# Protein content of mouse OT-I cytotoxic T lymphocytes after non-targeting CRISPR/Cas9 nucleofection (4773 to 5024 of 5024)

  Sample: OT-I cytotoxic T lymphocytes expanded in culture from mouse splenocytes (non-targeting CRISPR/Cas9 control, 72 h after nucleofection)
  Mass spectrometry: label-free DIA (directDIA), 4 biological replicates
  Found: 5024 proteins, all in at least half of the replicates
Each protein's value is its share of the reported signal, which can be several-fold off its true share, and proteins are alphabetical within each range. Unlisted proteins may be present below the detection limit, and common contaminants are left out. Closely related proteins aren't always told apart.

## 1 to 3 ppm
Aasdhppt (L-aminoadipate-semialdehyde dehydrogenase-phosphopantetheinyl transferase); Adcy7 (Adenylate cyclase type 7); Ambra1 (Activating molecule in BECN1-regulated autophagy protein 1); Anapc11 (Anaphase-promoting complex subunit 11); Ankrd39 (Ankyrin repeat domain-containing protein 39); Arid1b (AT-rich interactive domain-containing protein 1B); Asph (Aspartyl/asparaginyl beta-hydroxylase); Blm (RecQ-like DNA helicase BLM); Carhsp1 (Calcium-regulated heat stable protein 1); Cd28 (T-cell-specific surface glycoprotein CD28); Cfap298 (Cilia- and flagella-associated protein 298); Cox10 (Protoheme IX farnesyltransferase, mitochondrial); Cox16 (Cytochrome c oxidase assembly protein COX16 homolog, mitochondrial); Dcp2 (m7GpppN-mRNA hydrolase); Dhx35 (DEAH (Asp-Glu-Ala-His) box polypeptide 35); Dis3l (DIS3-like exonuclease 1); Dsn1 (Kinetochore-associated protein DSN1 homolog); Fastkd5 (FAST kinase domain-containing protein 5, mitochondrial); Hvcn1 (Voltage-gated hydrogen channel 1); Ino80 (Chromatin-remodeling ATPase INO80); Mlst8 (Target of rapamycin complex subunit LST8); Ncoa2 (Nuclear receptor coactivator 2); Notch2 (Neurogenic locus notch homolog protein 2); Nsl1 (Kinetochore-associated protein NSL1 homolog).
Pdp1 ([Pyruvate dehydrogenase [acetyl-transferring]]-phosphatase 1, mitochondrial); Prmt6 (Protein arginine N-methyltransferase 6); Prmt9 (Protein arginine N-methyltransferase 9); Rai1 (Retinoic acid-induced protein 1); Rnf10 (E3 ubiquitin-protein ligase RNF10); Sapcd2 (Suppressor APC domain-containing protein 2); Selenoo (Protein adenylyltransferase SelO, mitochondrial); Setd6 (N-lysine methyltransferase SETD6); Spata13 (Spermatogenesis-associated protein 13); St6galnac2 (Alpha-N-acetylgalactosaminide alpha-2,6-sialyltransferase 2); Sts (Steryl-sulfatase); Tfap4 (Transcription factor AP4); Tle5 (TLE family member 5); Trim24 (Transcription intermediary factor 1-alpha); Trim27 (Zinc finger protein RFP); Tubgcp6 (Gamma-tubulin complex component 6); Tysnd1 (Peroxisomal leader peptide-processing protease); Ubxn6 (UBX domain-containing protein 6); Uhrf2 (E3 ubiquitin-protein ligase UHRF2); Unc93b1 (Protein unc-93 homolog B1); Unk (RING finger protein unkempt homolog); Zbtb32 (Zinc finger and BTB domain-containing protein 32); Znf668 (Zinc finger protein 668); Znhit3 (Zinc finger HIT domain-containing protein 3).

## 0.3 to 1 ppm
Aars2 (Alanine--tRNA ligase, mitochondrial); Abraxas1 (BRCA1-A complex subunit Abraxas 1); Akap10 (A-kinase anchor protein 10, mitochondrial); Akap11 (A kinase (PRKA) anchor protein 11); Akap8l (A-kinase anchor protein 8-like); Alg9 (Alpha-1,2-mannosyltransferase ALG9); Ammecr1l (AMMECR1-like protein); Ano6 (Anoctamin-6); Arfgef3 (Brefeldin A-inhibited guanine nucleotide-exchange protein 3); Arfip2 (Arfaptin-2); Arhgap26 (Rho GTPase-activating protein 26); Ark2n (Protein ARK2N); Atf2 (Cyclic AMP-dependent transcription factor ATF-2); Bbc3 (Bcl-2-binding component 3); Bcl2l11 (Bcl-2-like protein 11); Brms1 (Breast cancer metastasis-suppressor 1 homolog).
C2cd2l (Phospholipid transfer protein C2CD2L); Ccndbp1 (Cyclin-D1-binding protein 1); Cdyl (Chromodomain Y-like protein); Cenpf (Centromere protein F); Cenph (Centromere protein H); Cep152 (Centrosomal protein of 152 kDa); Cep192 (Centrosomal protein 192); Cep85 (Centrosomal protein of 85 kDa); Cep97 (Centrosomal protein of 97 kDa); Cish (Cytokine-inducible SH2-containing protein); Ckap2l (Cytoskeleton-associated protein 2-like); Commd8 (COMM domain-containing protein 8); Cpap (Centrosomal P4.1-associated protein); Crip2 (Cysteine-rich protein 2); Cwf19l2 (CWF19-like protein 2); Ddhd2 (Triacylglycerol hydrolase DDHD2).
Dhx34 (Probable ATP-dependent RNA helicase DHX34); Diaph3 (Protein diaphanous homolog 3); Dsp (Desmoplakin); Dusp12 (Dual specificity protein phosphatase 12); Ercc1 (DNA excision repair protein ERCC-1); Erlec1 (Endoplasmic reticulum lectin 1); Erlin1 (Erlin-1); Esrra (Steroid hormone receptor ERR1); Fadd (FAS-associated death domain protein); Fam104a (Family with sequence similarity 104, member A); Fam185a (Protein FAM185A); Fastkd2 (FAST kinase domain-containing protein 2, mitochondrial); Fbxo38 (F-box only protein 38); Fbxo5 (F-box only protein 5); Fbxo6 (F-box only protein 6); Fhl2 (Four and a half LIM domains protein 2).
Foxo1 (Forkhead box protein O1); Gabpb1 (GA-binding protein subunit beta-1); Gen1 (Flap endonuclease GEN homolog 1); Gnaq (Guanine nucleotide-binding protein G(q) subunit alpha); Gng12 (Guanine nucleotide-binding protein G(I)/G(S)/G(O) subunit gamma-12); Golga4 (Golgin subfamily A member 4); Gse1 (Genetic suppressor element 1); Gtf3a (Transcription factor IIIA); Ibtk (Inhibitor of Bruton tyrosine kinase); Ier3ip1 (Immediate early response 3-interacting protein 1); Ip6k1 (Inositol hexakisphosphate kinase 1); Ipo13 (Importin-13); Iqcb1 (IQ calmodulin-binding motif-containing protein 1); Irgq (Immunity-related GTPase family Q protein); Itpk1 (Inositol-tetrakisphosphate 1-kinase); Jmjd1c (Probable JmjC domain-containing histone demethylation protein 2C).
Kansl2 (KAT8 regulatory NSL complex subunit 2); Katna1 (Katanin p60 ATPase-containing subunit A1); Kcnk5 (Potassium channel TASK2); Kctd10 (BTB/POZ domain-containing adapter for CUL3-mediated RhoA degradation protein 3); Kctd17 (Potassium channel tetramerisation domain-containing 17); Kif14 (Kinesin-like protein KIF14); Kif1c (Kinesin-like protein KIF1C); Kit (Mast/stem cell growth factor receptor Kit); Kmt2b (Histone-lysine N-methyltransferase 2B); Knl1 (Outer kinetochore KNL1 complex subunit KNL1); Kptn (KICSTOR complex protein kaptin); Laptm5 (Lysosomal-associated transmembrane protein 5); Larp1b (La ribonucleoprotein domain family, member 1B); Lpcat1 (Lysophosphatidylcholine acyltransferase 1); Lrrk1 (Leucine-rich repeat serine/threonine-protein kinase 1); Mad2l1bp (MAD2L1-binding protein).
Man1a2 (Mannosyl-oligosaccharide 1,2-alpha-mannosidase IB); Marcks (Myristoylated alanine-rich C-kinase substrate); Mark3 (MAP/microtubule affinity-regulating kinase 3); Mastl (Serine/threonine-protein kinase greatwall); Mcf2l (Guanine nucleotide exchange factor DBS); Med6 (Mediator of RNA polymerase II transcription subunit 6); Melk (Maternal embryonic leucine zipper kinase); Mga (MAX gene-associated protein); Mib1 (E3 ubiquitin-protein ligase MIB1); Mknk1 (MAP kinase-interacting serine/threonine-protein kinase 1); Mpg (DNA-3-methyladenine glycosylase); Mpp7 (MAGUK p55 subfamily member 7); Mtg1 (Mitochondrial ribosome-associated GTPase 1); Mtr (Methionine synthase); Mtss1 (Protein MTSS 1); Nab2 (NGFI-A-binding protein 2).
Ncf1 (Neutrophil cytosol factor 1); Ncf4 (Neutrophil cytosol factor 4); Ndor1 (NADPH-dependent diflavin oxidoreductase 1); Nepro (Nucleolus and neural progenitor protein); Npat (Protein NPAT); Nudt1 (Oxidized purine nucleoside triphosphate hydrolase); Osbpl7 (Oxysterol-binding protein); Oxnad1 (Oxidoreductase NAD-binding domain-containing protein 1); Paxip1 (PAX-interacting protein 1); Pcm1 (Pericentriolar material 1 protein); Pex13 (Peroxisomal membrane protein PEX13); Phactr4 (Phosphatase and actin regulator 4); Phf10 (PHD finger protein 10); Pik3c2a (Phosphatidylinositol 4-phosphate 3-kinase C2 domain-containing subunit alpha); Pik3ca (Phosphatidylinositol 4,5-bisphosphate 3-kinase catalytic subunit alpha isoform); Pik3r5 (Phosphoinositide 3-kinase regulatory subunit 5).
Pnisr (Arginine/serine-rich protein PNISR); Pnkd (Probable thioesterase PNKD); Polh (DNA polymerase eta); Ppm1d (Protein phosphatase 1D); Prdm2 (PR domain-containing 2, with ZNF domain); Prkd3 (Serine/threonine-protein kinase D3); Proser1 (Proline and serine-rich protein 1); Prr14 (Proline-rich protein 14); Ptgr1 (Prostaglandin reductase 1); Q3TTL0 (Uncharacterized protein C3orf38 homolog); Qrsl1 (Glutamyl-tRNA(Gln) amidotransferase subunit A, mitochondrial); Qsox2 (Sulfhydryl oxidase 2); Rai14 (Ankycorbin); Ralbp1 (RalA-binding protein 1); Rapgef1 (Rap guanine nucleotide exchange factor (GEF) 1); Rbm45 (RNA-binding protein 45).
Rchy1 (RING finger and CHY zinc finger domain-containing protein 1); Rdh13 (Retinol dehydrogenase 13); Rictor (Rapamycin-insensitive companion of mTOR); Rlf (Rearranged L-myc fusion sequence); Rnf149 (E3 ubiquitin-protein ligase RNF149); Rnf214 (RING finger protein 214); Rpp14 (Ribonuclease P protein subunit p14); Rtel1 (Regulator of telomere elongation helicase 1); Rusf1 (RUS family member 1); Secisbp2l (Selenocysteine insertion sequence-binding protein 2-like); Shprh (E3 ubiquitin-protein ligase SHPRH); Sipa1l1 (Signal-induced proliferation-associated 1-like protein 1); Slc25a32 (Solute carrier family 25 member 32); Slmap (Sarcolemmal membrane-associated protein); Smg7 (Nonsense-mediated mRNA decay factor SMG7); Sp140 (Sp140 nuclear body protein).
Tada1 (Transcriptional adapter 1); Taf6l (TAF6-like RNA polymerase II p300/CBP-associated factor-associated factor 65 kDa subunit 6L); Tango6 (Transport and Golgi organization protein 6 homolog); Tbc1d22a (TBC1 domain family member 22A); Tbc1d25 (TBC1 domain family member 25); Tnrc6a (Trinucleotide repeat-containing gene 6A protein); Top3a (DNA topoisomerase 3-alpha); Tor1b (Torsin-1B); Triobp (TRIO and F-actin-binding protein); Ttc38 (Tetratricopeptide repeat protein 38); Ube2f (NEDD8-conjugating enzyme UBE2F); Ubn2 (Ubinuclein-2); Ubr3 (E3 ubiquitin-protein ligase UBR3); Ulbp1 (UL16-binding protein 1); Upp1 (Uridine phosphorylase 1); Usb1 (U6 snRNA phosphodiesterase 1).
Usf2 (Upstream stimulatory factor 2); Usp30 (Ubiquitin carboxyl-terminal hydrolase 30); Xirp2 (Xin actin-binding repeat-containing protein 2); Yeats4 (YEATS domain-containing protein 4); Yif1a (Protein YIF1A); Zbtb11 (Zinc finger and BTB domain-containing protein 11); Zbtb14 (Zinc finger and BTB domain-containing protein 14); Zdhhc21 (Palmitoyltransferase ZDHHC21); Znf106 (Zinc finger protein 106); Znf608 (Zinc finger protein 608); Znfx1 (NFX1-type zinc finger-containing protein 1).

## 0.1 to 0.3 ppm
Abhd14b (Putative protein-lysine deacylase ABHD14B); Acad10 (Acyl-CoA dehydrogenase family member 10); Ankrd11 (Ankyrin repeat domain-containing protein 11); Bsdc1 (BSD domain-containing protein 1); Cdkal1 (Threonylcarbamoyladenosine tRNA methylthiotransferase); Cep170b (Centrosomal protein of 170 kDa protein B); Chd3 (Chromodomain helicase DNA-binding protein 3); D8Ertd738e (Leydig cell tumor 10 kDa protein homolog); Eral1 (GTPase Era, mitochondrial); Farp1 (FERM, ARHGEF and pleckstrin domain-containing protein 1); Heatr5a (HEAT repeat-containing protein 5A); Inf2 (Inverted formin-2); Jarid2 (Protein Jumonji); Limk1 (LIM domain kinase 1); Marcksl1 (MARCKS-related protein); Mgmt (Methylated-DNA--protein-cysteine methyltransferase); Mllt6 (Myeloid/lymphoid or mixed-lineage leukemia); Mroh1 (Maestro heat-like repeat-containing protein family member 1); Piezo1 (Piezo-type mechanosensitive ion channel component 1); Ptpn12 (Tyrosine-protein phosphatase non-receptor type 12); Sacs (Sacsin); Scap (Sterol regulatory element-binding protein cleavage-activating protein); Selenow (Selenoprotein W).
Tasor2 (Protein TASOR 2); Tmem176b (Transmembrane protein 176B); Tnrc6b (Trinucleotide repeat-containing gene 6B protein); Tsc22d2 (TSC22 domain family protein 2); Zcchc7 (Zinc finger CCHC domain-containing protein 7); Znf24 (Zinc finger protein 24).

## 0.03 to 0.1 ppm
Kif3b (Kinesin-like protein KIF3B); Mis18bp1 (Mis18-binding protein 1); Tubgcp5 (Gamma-tubulin complex component 5); Zbtb1 (Zinc finger and BTB domain-containing protein 1).